== rsgA (Small ribosomal subunit biogenesis GTPase RsgA), Pseudomonas aeruginosa ==

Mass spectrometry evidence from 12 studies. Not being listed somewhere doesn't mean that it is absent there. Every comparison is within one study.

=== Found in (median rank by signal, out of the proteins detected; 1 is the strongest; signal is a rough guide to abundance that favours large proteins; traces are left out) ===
cultured cells (Pseudomonas aeruginosa with Pseudomonas phage WCHPA-P1); no. 1200 of 3400 (1 study)
cultured cells (Pseudomonas aeruginosa with Pseudomonas phage phiKZ); no. 1500 of 3000 (2 studies, 1100 to 1800)
cultured cells; no. 1700 of 3300 (9 studies, middle half 1600 to 1700)

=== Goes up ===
oxaborole-resistant mutant 11 vs wild type — Pseudomonas aeruginosa cultured in LB medium to early stationary phase — 1.6-fold (n=4)